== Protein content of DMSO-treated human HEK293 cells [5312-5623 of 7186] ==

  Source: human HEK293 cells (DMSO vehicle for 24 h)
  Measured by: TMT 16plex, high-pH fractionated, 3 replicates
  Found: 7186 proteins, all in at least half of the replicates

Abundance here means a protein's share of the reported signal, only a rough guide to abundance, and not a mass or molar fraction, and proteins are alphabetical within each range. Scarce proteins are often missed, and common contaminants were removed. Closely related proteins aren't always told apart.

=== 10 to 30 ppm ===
  ACTR8 [Q9H981]
  ADAM17 [P78536]
  AGA [P20933]
  AGAP1 [Q9UPQ3]
  AGPAT2 [O15120]
  ALKBH2 [Q6NS38]
  AMPH [P49418]
  AMZ2 [Q86W34]
  ANKIB1 [Q9P2G1]
  ANKRD11 [Q6UB99]
  AP1AR [Q63HQ0]
  AP1S1 [P61966]
  AP1S2 [P56377]
  APH1A [Q96BI3]
  APOBEC3C [Q9NRW3]
  ARHGAP26 [Q9UNA1]
  ASB3 [Q9Y575]
  ATP9A [O75110]
  ATRIP [Q8WXE1]
  AUTS2 [Q8WXX7]
  BIN3 [Q9NQY0]
  BLOC1S2 [Q6QNY1]
  BRPF3 [Q9ULD4]
  C11orf68 [Q9H3H3]
  C15orf40 [Q8WUR7]
  C3orf38 [Q5JPI3]
  C8orf82 [Q6P1X6]
  CABIN1 [Q9Y6J0]
  CAMKK2 [Q96RR4]
  CCDC51 [Q96ER9]
  CCDC59 [Q9P031]
  CCDC85C [A6NKD9]
  CDCA3 [Q99618]
  CDIPT [O14735]
  CDK5RAP1 [Q96SZ6]
  CDS1 [Q92903]
  CDS2 [O95674]
  CENPC [Q03188]
  CEPT1 [Q9Y6K0]
  CHMP6 [Q96FZ7]
  CHST14 [Q8NCH0]
  CHSY1 [Q86X52]
  CLN5 [O75503]
  CNNM4 [Q6P4Q7]
  COMMD6 [Q7Z4G1]
  CYTH3/CYTH1 [O43739]
  DAB2IP [Q5VWQ8]
  DACH1 [Q9UI36]
  DAD1 [P61803]
  DCAF11 [Q8TEB1]
  DECR1 [Q16698]
  DENND5B [Q6ZUT9]
  DERL2 [Q9GZP9]
  DGKH [Q86XP1]
  DHRS2 [Q13268]
  DNAJC6 [O75061]
  DNASE2 [O00115]
  DNTTIP1 [Q9H147]
  DOCK8 [Q8NF50]
  DOP1A [Q5JWR5]
  DPH6 [Q7L8W6]
  DPH7 [Q9BTV6]
  DPY19L3 [Q6ZPD9]
  DSN1 [Q9H410]
  DUS2 [Q9NX74]
  DVL1P1/DVL1 [P54792]
  DXO [O77932]
  EAF1 [Q96JC9]
  EFCAB14 [O75071]
  ELP6 [Q0PNE2]
  EMB [Q6PCB8]
  EMC10 [Q5UCC4]
  ENDOG [Q14249]
  ENY2 [Q9NPA8]
  EPDR1 [Q9UM22]
  ESR1 [P03372]
  FAM241A [Q8N8J7]
  FAM8A1 [Q9UBU6]
  FASTKD1 [Q53R41]
  FBXO30 [Q8TB52]
  FHIP2B [Q86V87]
  FKBP11 [Q9NYL4]
  FOXP4 [Q8IVH2]
  FOXRED2 [Q8IWF2]
  GABARAP [O95166]
  GGT7 [Q9UJ14]
  GID4 [Q8IVV7]
  GK2 [Q14410]
  GLCE [O94923]
  GOSR2 [O14653]
  GPALPP1 [Q8IXQ4]
  GPATCH2 [Q9NW75]
  GPR107 [Q5VW38]
  GPR50 [Q13585]
  GPRC5C [Q9NQ84]
  GTF2A1 [P52655]
  GUCY1B1 [Q02153]
  HACE1 [Q8IYU2]
  HDHD3 [Q9BSH5]
  HECA [Q9UBI9]
  HEMK2 [Q9Y5N5]
  HIC2 [Q96JB3]
  HOMER3 [Q9NSC5]
  HOXD4 [P09016]
  HYI [Q5T013]
  IFRD1 [O00458]
  IFT122 [Q9HBG6]
  ING1 [Q9UK53]
  INO80 [Q9ULG1]
  INTS11 [Q5TA45]
  INTS15 [Q96N11]
  ITPRIP [Q8IWB1]
  JPH1 [Q9HDC5]
  KAT5 [Q92993]
  KAT6A [Q92794]
  KAZN [Q674X7]
  KCTD10 [Q9H3F6]
  KDM4A [O75164]
  KIF16B [Q96L93]
  KLHL4 [Q9C0H6]
  KLHL7 [Q8IXQ5]
  KLHL9 [Q9P2J3]
  KRIT1 [O00522]
  LAMA2 [P24043]
  LENG1 [Q96BZ8]
  LIN37 [Q96GY3]
  LMBRD2 [Q68DH5]
  LPCAT3 [Q6P1A2]
  LRRC8E [Q6NSJ5]
  LSM1 [O15116]
  LZTR1 [Q8N653]
  MAD2L2 [Q9UI95]
  MAF1 [Q9H063]
  MAFG [O15525]
  MAN1A1 [P33908]
  MAP3K3 [Q99759]
  MAP4K3 [Q8IVH8]
  MARVELD2 [Q8N4S9]
  MB21D2 [Q8IYB1]
  MCEE [Q96PE7]
  MCL1 [Q07820]
  MED13 [Q9UHV7]
  MED30 [Q96HR3]
  MEX3C/MEX3B [Q5U5Q3]
  MGARP [Q8TDB4]
  MINK1 [Q8N4C8]
  MOB2 [Q70IA6]
  MON1B [Q7L1V2]
  MRM1 [Q6IN84]
  MRPL20 [Q9BYC9]
  MRPL23 [Q16540]
  MRPL34 [Q9BQ48]
  MRPL54 [Q6P161]
  MRPS24 [Q96EL2]
  MTFP1 [Q9UDX5]
  MTG1 [Q9BT17]
  MTMR3 [Q13615]
  MTO1 [Q9Y2Z2]
  MVP [Q14764]
  MYO19 [Q96H55]
  NADSYN1 [Q6IA69]
  NANP [Q8TBE9]
  NAT1 [P18440]
  NCR3LG1 [Q68D85]
  NDUFAF8 [A1L188]
  NDUFB8 [O95169]
  NEK4 [P51957]
  NEPRO [Q6NW34]
  NFX1 [Q12986]
  NFYA [P23511]
  NKAP [Q8N5F7]
  NMT2 [O60551]
  NR2C2AP [Q86WQ0]
  NRBF2 [Q96F24]
  NRM [Q8IXM6]
  NSMAF [Q92636]
  NSMCE3 [Q96MG7]
  NTAN1 [Q96AB6]
  NTN1 [O95631]
  NUDT11 [Q96G61]
  NUDT3 [O95989]
  NXT1 [Q9UKK6]
  OSBPL10 [Q9BXB5]
  OXNAD1 [Q96HP4]
  PABIR1 [Q96E09]
  PABIR2 [Q7Z309]
  PAN3 [Q58A45]
  PARL [Q9H300]
  PCGF1 [Q9BSM1]
  PCGF5 [Q86SE9]
  PEX12 [O00623]
  PGK2 [P07205]
  PHF23 [Q9BUL5]
  PHLDB3 [Q6NSJ2]
  PIEZO1 [Q92508]
  PIGA [P37287]
  PLEKHA3 [Q9HB20]
  POC5 [Q8NA72]
  POLR2J/POLR2J3/POLR2J2 [P52435]
  POMGNT2 [Q8NAT1]
  POP4 [O95707]
  PPIL6 [Q8IXY8]
  PPM1E [Q8WY54]
  PPP1R37 [O75864]
  PRDM2 [Q13029]
  PRKAR1B [P31321]
  PRKCE [Q02156]
  PRKG1 [Q13976]
  PSD3 [Q9NYI0]
  PSMG3 [Q9BT73]
  RAB11B [Q15907]
  RAB11FIP2 [Q7L804]
  RAB29 [O14966]
  RAB33B [Q9H082]
  RAB3B [P20337]
  RABIF [P47224]
  RALB [P11234]
  RC3H2 [Q9HBD1]
  RDH10 [Q8IZV5]
  REPIN1 [Q9BWE0]
  REXO1 [Q8N1G1]
  RGS10 [O43665]
  RIC1 [Q4ADV7]
  RNF181 [Q9P0P0]
  RNF220 [Q5VTB9]
  RNF7 [Q9UBF6]
  RSL24D1 [Q9UHA3]
  RTN1 [Q16799]
  RTN3 [O95197]
  SCAI [Q8N9R8]
  SCAMP2 [O15127]
  SCAMP4 [Q969E2]
  SDF2 [Q99470]
  SEC11C [Q9BY50]
  SEC61A2 [Q9H9S3]
  SERGEF [Q9UGK8]
  SFT2D3 [Q587I9]
  SFXN3 [Q9BWM7]
  SGK3 [Q96BR1]
  SH3D19 [Q5HYK7]
  SIRT3 [Q9NTG7]
  SLAIN1 [Q8ND83]
  SLC25A25 [Q6KCM7]
  SLC27A3 [Q5K4L6]
  SLC30A9 [Q6PML9]
  SLC35E1 [Q96K37]
  SLC39A11 [Q8N1S5]
  SLC44A1 [Q8WWI5]
  SLC4A2 [P04920]
  SLC5A6 [Q9Y289]
  SLC9A1 [P19634]
  SLC9A6 [A0A0D9SGH0]
  SSH3 [Q8TE77]
  STARD3NL [O95772]
  STBD1 [O95210]
  STOM [P27105]
  STX6 [O43752]
  SURF1 [Q15526]
  SYVN1 [Q86TM6]
  TBC1D20 [Q96BZ9]
  TCEA2 [Q15560]
  TEAD3 [Q99594]
  TENT4B [Q8NDF8]
  TFDP1 [Q14186]
  THEM6 [Q8WUY1]
  THG1L [Q9NWX6]
  THNSL1 [Q8IYQ7]
  TLE1 [Q04724]
  TLK1 [Q9UKI8]
  TM2D3 [Q9BRN9]
  TMED5 [Q9Y3A6]
  TMEM177 [Q53S58]
  TMEM237 [Q96Q45]
  TMEM41A [Q96HV5]
  TMUB1 [Q9BVT8]
  TONSL [Q96HA7]
  TOP3A [Q13472]
  TRAM2 [Q15035]
  TRAPPC2/TRAPPC2B [P0DI81]
  TRIM21 [P19474]
  TRIM36 [Q9NQ86]
  TSSC4 [Q9Y5U2]
  TTC12 [Q9H892]
  TTC9C [Q8N5M4]
  TTYH3 [Q9C0H2]
  TUBGCP6 [Q96RT7]
  TVP23B/TVP23C [Q9NYZ1]
  TXNDC16 [Q9P2K2]
  TYW5 [A2RUC4]
  UBE2F [Q969M7]
  UBE3D [Q7Z6J8]
  UBN2 [Q6ZU65]
  UNG [P13051]
  USF2 [Q15853]
  VAMP2 [P63027]
  VEZF1 [Q14119]
  VTI1A [Q96AJ9]
  WDR45 [Q9Y484]
  WDR76 [Q9H967]
  WDTC1 [Q8N5D0]
  WIPF1 [O43516]
  WRAP53 [Q9BUR4]
  YIF1A [O95070]
  YIPF6 [Q96EC8]
  ZBTB14 [O43829]
  ZBTB7A [O95365]
  ZFYVE26 [Q68DK2]
  ZNF227 [Q86WZ6]
  ZNF316 [A6NFI3]
  ZNF574 [Q6ZN55]
  ZNF644 [Q9H582]
  ZNF703 [Q9H7S9]